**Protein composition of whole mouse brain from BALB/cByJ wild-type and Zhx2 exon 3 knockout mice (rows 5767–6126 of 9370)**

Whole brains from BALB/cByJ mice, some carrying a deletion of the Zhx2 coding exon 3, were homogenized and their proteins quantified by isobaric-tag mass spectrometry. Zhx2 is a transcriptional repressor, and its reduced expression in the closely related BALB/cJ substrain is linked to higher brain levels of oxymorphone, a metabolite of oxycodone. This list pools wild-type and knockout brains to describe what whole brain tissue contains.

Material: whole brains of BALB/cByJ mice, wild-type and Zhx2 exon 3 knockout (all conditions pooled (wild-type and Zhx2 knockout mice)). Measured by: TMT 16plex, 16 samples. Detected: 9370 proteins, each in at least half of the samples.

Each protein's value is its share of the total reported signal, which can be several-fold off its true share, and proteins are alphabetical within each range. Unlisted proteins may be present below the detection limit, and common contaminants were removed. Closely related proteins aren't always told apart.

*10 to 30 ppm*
- Aagab Alpha- and gamma-adaptin-binding protein p34
- Abhd1 Protein ABHD1
- Actr8 Actin-related protein 8
- Agt Angiotensinogen
- Alkbh5 RNA demethylase ALKBH5
- Ankh Mineralization regulator ANKH
- Ankrd13a Ankyrin repeat domain-containing protein 13A
- Ankrd52 Serine/threonine-protein phosphatase 6 regulatory ankyrin repeat subunit C
- Ap1s2 AP-1 complex subunit sigma-2
- Arhgap18 Rho GTPase-activating protein 18
- Arhgap22 Rho GTPase-activating protein 22
- Arhgap27 Rho GTPase-activating protein 27
- Arl2 ADP-ribosylation factor-like protein 2
- Atf7ip Activating transcription factor 7-interacting protein 1
- Bbs4 BBSome complex member BBS4
- Borcs7 BLOC-1-related complex subunit 7
- Brd7 Bromodomain-containing protein 7
- Ca10 Carbonic anhydrase-related protein 10
- Cand2 Cullin-associated NEDD8-dissociated protein 2
- Capn15 Calpain-15
- Carmil3 Capping protein, Arp2/3 and myosin-I linker protein 3
- Casd1 N-acetylneuraminate (7)9-O-acetyltransferase
- Casq2 Calsequestrin-2
- Cbfb Core-binding factor subunit beta
- Cbln3 Cerebellin-3
- Cbx4 E3 SUMO-protein ligase CBX4
- Cbx6 Chromobox protein homolog 6
- Ccdc174 Coiled-coil domain-containing protein 174
- Ccdc88c Protein Daple
- Ccdc97 Coiled-coil domain-containing protein 97
- Ccpg1 Cell cycle progression protein 1
- Ccs Copper chaperone for superoxide dismutase
- Ccser2 Serine-rich coiled-coil domain-containing protein 2
- Cda Cytidine deaminase
- Cdc42se2 CDC42 small effector protein 2
- Cdk5r2 Cyclin-dependent kinase 5 activator 2
- Cdk7 Cyclin-dependent kinase 7
- Cdkn1b Cyclin-dependent kinase inhibitor 1B
- Chchd4 Mitochondrial intermembrane space import and assembly protein 40
- Chd6 Chromodomain-helicase-DNA-binding protein 6
- Chka Choline kinase alpha
- Ciao3 Cytosolic iron-sulfur assembly component 3
- Clcn2 Chloride channel protein 2
- Clcn5 H(+)/Cl(-) exchange transporter 5
- Clp1 Polyribonucleotide 5'-hydroxyl-kinase Clp1
- Cnot9 CCR4-NOT transcription complex subunit 9
- Commd2 COMM domain-containing protein 2
- Cr1l Complement component receptor 1-like protein
- Creb1/Atf1 Cyclic AMP-responsive element-binding protein 1
- Creld2 Protein disulfide isomerase Creld2
- Csdc2 Cold shock domain-containing protein C2
- Csmd3 CUB and sushi domain-containing protein 3
- Csnk1e Casein kinase I isoform epsilon
- Ctc1 CST complex subunit CTC1
- Ctsh Pro-cathepsin H
- Ctss Cathepsin S
- Ctu2 Cytoplasmic tRNA 2-thiolation protein 2
- Cul7 Cullin-7
- Cwc22 Pre-mRNA-splicing factor CWC22 homolog
- Cx3cl1 Fractalkine
- Cyp20a1 Cytochrome P450 20A1
- Cyp4x1 Cytochrome P450 4X1
- D8Ertd738e Leydig cell tumor 10 kDa protein homolog
- Dab1 Disabled homolog 1
- Dchs1 Protocadherin-16
- Dcn Decorin
- Ddr1 Epithelial discoidin domain-containing receptor 1
- Ddx27 Probable ATP-dependent RNA helicase DDX27
- Ddx51 ATP-dependent RNA helicase DDX51
- Dgat1 Diacylglycerol O-acyltransferase 1
- Dmac2 Distal membrane-arm assembly complex protein 2
- Dnaaf10 Dynein axonemal assembly factor 10
- Dnah5 Dynein axonemal heavy chain 5
- Dnajc17 DnaJ homolog subfamily C member 17
- Dnajc24 DnaJ homolog subfamily C member 24
- Dner Delta and Notch-like epidermal growth factor-related receptor
- Dnmt3a DNA (cytosine-5)-methyltransferase 3A
- Doc2b Double C2-like domain-containing protein beta
- Dok6 Docking protein 6
- Dpy19l1 Protein C-mannosyl-transferase DPY19L1
- Dpy19l3 Protein C-mannosyl-transferase DPY19L3
- Dusp12 Dual specificity protein phosphatase 12
- Dym Dymeclin
- Ece2/Eef1akmt4-Ece2 Endothelin-converting enzyme 2
- Eef1akmt2 EEF1A lysine methyltransferase 2
- Emilin2 EMILIN-2
- Engase Cytosolic endo-beta-N-acetylglucosaminidase
- Entpd5 Ectonucleoside triphosphate diphosphohydrolase 5
- Epb41l4a Band 4.1-like protein 4A
- Epb41l5 Band 4.1-like protein 5
- Ercc2 General transcription and DNA repair factor IIH helicase subunit XPD
- Ercc3 General transcription and DNA repair factor IIH helicase/translocase subunit XPB
- Ercc6l DNA excision repair protein ERCC-6-like
- Ergic3 Endoplasmic reticulum-Golgi intermediate compartment protein 3
- Exosc1 Exosome complex component CSL4
- Exosc2 Exosome complex component RRP4
- Exph5 Exophilin-5
- F11r Junctional adhesion molecule A
- F2 Prothrombin
- Faim Fas apoptotic inhibitory molecule 1
- Fam107a Actin-associated protein FAM107A
- Fam135b Protein FAM135B
- Fam76a Protein FAM76A
- Fat4 Protocadherin Fat 4
- Fcho1 F-BAR domain only protein 1
- Fdft1 Squalene synthase
- Fdx1 Adrenodoxin, mitochondrial
- Fhl3 Four and a half LIM domains protein 3
- Flt1 Vascular endothelial growth factor receptor 1
- Frmpd1 FERM and PDZ domain-containing protein 1
- Frs3 Fibroblast growth factor receptor substrate 3
- Fundc1 FUN14 domain-containing protein 1
- Gadd45gip1 Large ribosomal subunit protein mL64
- Gatc Glutamyl-tRNA(Gln) amidotransferase subunit C, mitochondrial
- Gbp2 Guanylate-binding protein 2
- Get4 Golgi to ER traffic protein 4 homolog
- Gpam Glycerol-3-phosphate acyltransferase 1, mitochondrial
- Grin2d Glutamate receptor ionotropic, NMDA 2D
- Grk5 G protein-coupled receptor kinase 5
- Gse1 Genetic suppressor element 1
- H2-D1 H-2 class I histocompatibility antigen, D-D alpha chain
- H2-K1 H-2 class I histocompatibility antigen, K-D alpha chain
- H2-L H-2 class I histocompatibility antigen, L-D alpha chain
- Hm13 Signal peptide peptidase
- Ifngr1 Interferon gamma receptor 1
- Ift70b/Ift70a1/Ift70a2 Intraflagellar transport protein 70B
- Igkc Immunoglobulin kappa constant
- Igsf11 Immunoglobulin superfamily member 11
- Ikbkg NF-kappa-B essential modulator
- Il16 Pro-interleukin-16
- Il18 Interleukin-18
- Il33 Interleukin-33
- Impa2 Inositol monophosphatase 2
- Ints11 Integrator complex subunit 11
- Isy1 Pre-mRNA-splicing factor ISY1 homolog
- Itgb2 Integrin beta-2
- Iws1 Protein IWS1 homolog
- Jmjd1c Probable JmjC domain-containing histone demethylation protein 2C
- Josd1 Josephin-1
- Josd2 Josephin-2
- Kcmf1 E3 ubiquitin-protein ligase KCMF1
- Kcnj11 ATP-sensitive inward rectifier potassium channel 11
- Kcnj16 Inward rectifier potassium channel 16
- Kcnn3 Small conductance calcium-activated potassium channel protein 3
- Kctd6 BTB/POZ domain-containing protein KCTD6
- Kirrel1 Kin of IRRE-like protein 1
- Kirrel2 Kin of IRRE-like protein 2
- Klhl3 Kelch-like protein 3
- Krr1 KRR1 small subunit processome component homolog
- Lias Lipoyl synthase, mitochondrial
- Limd1 LIM domain-containing protein 1
- Limd2 LIM domain-containing protein 2
- Lingo3 Leucine-rich repeat and immunoglobulin-like domain-containing nogo receptor-interacting protein 3
- Lipa Lysosomal acid lipase/cholesteryl ester hydrolase
- Lipt1 Lipoyl amidotransferase LIPT1, mitochondrial
- Lmod1 Leiomodin-1
- Lrrc1 Leucine-rich repeat-containing protein 1
- Lrrc45 Leucine-rich repeat-containing protein 45
- Lrrc49 Leucine-rich repeat-containing protein 49
- Lrrfip1 Leucine-rich repeat flightless-interacting protein 1
- Lsm12 Protein LSM12
- Lum Lumican
- Lztr1 Leucine-zipper-like transcriptional regulator 1
- Lzts2 Leucine zipper putative tumor suppressor 2
- Mab21l1 Putative nucleotidyltransferase MAB21L1
- Maco1 Macoilin
- Man1a2 Mannosyl-oligosaccharide 1,2-alpha-mannosidase IB
- Map3k13 Mitogen-activated protein kinase kinase kinase 13
- Map3k3 Mitogen-activated protein kinase kinase kinase 3
- Maz Myc-associated zinc finger protein
- Mblac1 Metallo-beta-lactamase domain-containing protein 1
- Mcmbp Mini-chromosome maintenance complex-binding protein
- Mcts2 Malignant T-cell-amplified sequence 2
- Meaf6 Chromatin modification-related protein MEAF6
- Med15 Mediator of RNA polymerase II transcription subunit 15
- Med23 Mediator of RNA polymerase II transcription subunit 23
- Med8 Mediator of RNA polymerase II transcription subunit 8
- Mettl16 RNA N(6)-adenosine-methyltransferase METTL16
- Mgat5 Alpha-1,6-mannosylglycoprotein 6-beta-N-acetylglucosaminyltransferase A
- Mindy2 Ubiquitin carboxyl-terminal hydrolase MINDY-2
- Mob1a MOB kinase activator 1A
- Mob2 MOB kinase activator 2
- Mocos Molybdenum cofactor sulfurase
- Mon1a Vacuolar fusion protein MON1 homolog A
- Morc2a ATPase MORC2A
- Morn4 MORN repeat-containing protein 4
- Mphosph10 U3 small nucleolar ribonucleoprotein protein MPP10
- Mphosph8 M-phase phosphoprotein 8
- Mrpl18 Large ribosomal subunit protein uL18m
- Mrpl33 Large ribosomal subunit protein bL33m
- Mrpl43 Large ribosomal subunit protein mL43
- Mrpl54 Large ribosomal subunit protein mL54
- Mtco1 Cytochrome c oxidase subunit 1
- Mtf2 Metal-response element-binding transcription factor 2
- Nabp2 SOSS complex subunit B1
- Nadk NAD kinase
- Nectin3 Nectin-3
- Nfat5 Nuclear factor of activated T-cells 5
- Nfic Nuclear factor 1 C-type
- Noa1 Nitric oxide-associated protein 1
- Nos3 Nitric oxide synthase 3
- Notch2 Neurogenic locus notch homolog protein 2
- Nr1d2 Nuclear receptor subfamily 1 group D member 2
- Nr2f1 COUP transcription factor 1
- Nsd2 Histone-lysine N-methyltransferase NSD2
- Nyap2 Neuronal tyrosine-phosphorylated phosphoinositide-3-kinase adapter 2
- Otub2 Ubiquitin thioesterase OTUB2
- Otud7a OTU domain-containing protein 7A
- P2ry12 P2Y purinoceptor 12
- Parn Poly(A)-specific ribonuclease PARN
- Parp4 Protein mono-ADP-ribosyltransferase PARP4
- Pdcl3 Phosducin-like protein 3
- Pde9a High affinity cGMP-specific 3',5'-cyclic phosphodiesterase 9A
- Phf8 Histone lysine demethylase PHF8
- Phyhd1 Phytanoyl-CoA dioxygenase domain-containing protein 1
- Pih1d1 PIH1 domain-containing protein 1
- Pja1 E3 ubiquitin-protein ligase Praja-1
- Plce1 1-phosphatidylinositol 4,5-bisphosphate phosphodiesterase epsilon-1
- Plekha2 Pleckstrin homology domain-containing family A member 2
- Plekho1 Pleckstrin homology domain-containing family O member 1
- Plxdc2 Plexin domain-containing protein 2
- Pml Protein PML
- Polg2 DNA polymerase subunit gamma-2
- Polr1a DNA-directed RNA polymerase I subunit RPA1
- Polr2g DNA-directed RNA polymerase II subunit RPB7
- Polr3b DNA-directed RNA polymerase III subunit RPC2
- Polrmt DNA-directed RNA polymerase, mitochondrial
- Pphln1 Periphilin-1
- Ppp1r16a Protein phosphatase 1 regulatory subunit 16A
- Ppp1r3g Protein phosphatase 1 regulatory subunit 3G
- Prelp Prolargin
- Prx Periaxin
- Psmb10 Proteasome subunit beta type-10
- Pstk L-seryl-tRNA(Sec) kinase
- Ptdss2 Phosphatidylserine synthase 2
- Ptpn6 Tyrosine-protein phosphatase non-receptor type 6
- Ptprr Receptor-type tyrosine-protein phosphatase R
- Ptpru Receptor-type tyrosine-protein phosphatase U
- Pus7 Pseudouridylate synthase 7 homolog
- Pwp1 Periodic tryptophan protein 1 homolog
- Pyroxd2 Pyridine nucleotide-disulfide oxidoreductase domain-containing protein 2
- Q8R092 Protein C1orf43 homolog
- Q922M7 Ashwin
- R3hcc1 R3H and coiled-coil domain-containing protein 1
- Rab27a Ras-related protein Rab-27A
- Rbm15b Putative RNA-binding protein 15B
- Rc3h1 Roquin-1
- Rcbtb2 RCC1 and BTB domain-containing protein 2
- Rcsd1 CapZ-interacting protein
- Retreg2 Reticulophagy regulator 2
- Rfx3 Transcription factor RFX3
- Rgs19 Regulator of G-protein signaling 19
- Rhbdf1 Inactive rhomboid protein 1
- Rif1 Telomere-associated protein RIF1
- Rims4 Regulating synaptic membrane exocytosis protein 4
- Ripor2 Rho family-interacting cell polarization regulator 2
- Rnf25 E3 ubiquitin-protein ligase RNF25
- Rpp40 Ribonuclease P protein subunit p40
- Rps29 Small ribosomal subunit protein uS14
- Rragd Ras-related GTP-binding protein D
- Rrs1 Ribosome biogenesis regulatory protein homolog
- Rtf2 Replication termination factor 2
- Rwdd2a RWD domain-containing protein 2A
- Scamp4 Secretory carrier-associated membrane protein 4
- Scn9a Sodium channel protein type 9 subunit alpha
- Sdf2 Stromal cell-derived factor 2
- Sdf2l1 Stromal cell-derived factor 2-like protein 1
- Secisbp2l Selenocysteine insertion sequence-binding protein 2-like
- Sema4f Semaphorin-4F
- Senp6 Sentrin-specific protease 6
- Serping1 Plasma protease C1 inhibitor
- Sfxn4 Sideroflexin-4
- Sike1 Suppressor of IKBKE 1
- Slc25a21 Mitochondrial 2-oxodicarboxylate carrier
- Slc25a33 Solute carrier family 25 member 33
- Slc25a35 Solute carrier family 25 member 35
- Slc35g2 Solute carrier family 35 member G2
- Slc6a4 Sodium-dependent serotonin transporter
- Smc6 Structural maintenance of chromosomes protein 6
- Smurf2 E3 ubiquitin-protein ligase SMURF2
- Smyd2 N-lysine methyltransferase SMYD2
- Snrpf Small nuclear ribonucleoprotein F
- Snupn Snurportin-1
- Snx10 Sorting nexin-10
- Snx19 Sorting nexin-19
- Sod3 Extracellular superoxide dismutase [Cu-Zn]
- Sox5 Transcription factor SOX-5
- Srf Serum response factor
- Ssr4 Translocon-associated protein subunit delta
- Stard10 START domain-containing protein 10
- Stk16 Serine/threonine-protein kinase 16
- Stk3 Serine/threonine-protein kinase 3
- Stx17 Syntaxin-17
- Stx2 Syntaxin-2
- Stxbp4 Syntaxin-binding protein 4
- Suco SUN domain-containing ossification factor
- Suds3 Sin3 histone deacetylase corepressor complex component SDS3
- Svop Synaptic vesicle 2-related protein
- Sybu Syntabulin
- Synj2bp Synaptojanin-2-binding protein
- Syt10 Synaptotagmin-10
- Tbl1x F-box-like/WD repeat-containing protein TBL1X
- Tesc Calcineurin B homologous protein 3
- Tfcp2 Alpha-globin transcription factor CP2
- Tial1 Nucleolysin TIAR
- Timm22 Mitochondrial import inner membrane translocase subunit Tim22
- Tm7sf2 Delta(14)-sterol reductase TM7SF2
- Tma16 Translation machinery-associated protein 16
- Tmem130 Transmembrane protein 130
- Tmem163 Transmembrane protein 163
- Tmem177 Transmembrane protein 177
- Tmem245 Transmembrane protein 245
- Tmem47 Transmembrane protein 47
- Tmem68 DGAT1/2-independent enzyme synthesizing storage lipids
- Toe1 Target of EGR1 protein 1
- Tomm40l Mitochondrial import receptor subunit TOM40B
- Tor2a Torsin-2A
- Tpp1 Tripeptidyl-peptidase 1
- Tprn Taperin
- Trak1 Trafficking kinesin-binding protein 1
- Trh Pro-thyrotropin-releasing hormone
- Trim25 E3 ubiquitin/ISG15 ligase TRIM25
- Trir Telomerase RNA component interacting RNase
- Trmt5 tRNA (guanine(37)-N(1))-methyltransferase
- Ttc38 Tetratricopeptide repeat protein 38
- Ttc4 Tetratricopeptide repeat protein 4
- Ttc8 Tetratricopeptide repeat protein 8
- Ttll7 Tubulin polyglutamylase TTLL7
- Tubgcp6 Gamma-tubulin complex component 6
- Tulp3 Tubby-related protein 3
- Txndc16 Thioredoxin domain-containing protein 16
- Ubap1 Ubiquitin-associated protein 1
- Ubl7 Ubiquitin-like protein 7
- Ugt8 2-hydroxyacylsphingosine 1-beta-galactosyltransferase
- Unc5a Netrin receptor UNC5A
- Upp1 Uridine phosphorylase 1
- Usp13 Ubiquitin carboxyl-terminal hydrolase 13
- Usp30 Ubiquitin carboxyl-terminal hydrolase 30
- Vash1 Tubulinyl-Tyr carboxypeptidase 1
- Vasp Vasodilator-stimulated phosphoprotein
- Vav1 Proto-oncogene vav
- Vps26c Vacuolar protein sorting-associated protein 26C
- Vps37d Vacuolar protein sorting-associated protein 37D
- Vps54 Vacuolar protein sorting-associated protein 54
- Vwa5b2 von Willebrand factor A domain-containing protein 5B2
- Wdfy2 WD repeat and FYVE domain-containing protein 2
- Wdtc1 WD and tetratricopeptide repeats protein 1
- Xrcc4 DNA repair protein XRCC4
- Yod1 Ubiquitin thioesterase OTU1
- Yrdc Threonylcarbamoyl-AMP synthase
- Zbtb18 Zinc finger and BTB domain-containing protein 18
- Zc3h6 Zinc finger CCCH domain-containing protein 6
- Zc3hav1 Zinc finger CCCH-type antiviral protein 1
- Zcchc17 Zinc finger CCHC domain-containing protein 17
- Zcchc24 Zinc finger CCHC domain-containing protein 24
- Zcchc8 Zinc finger CCHC domain-containing protein 8
- Zfand5 AN1-type zinc finger protein 5
- Zfyve26 Zinc finger FYVE domain-containing protein 26
- Zkscan1 Zinc finger protein with KRAB and SCAN domains 1
- Znf330 Zinc finger protein 330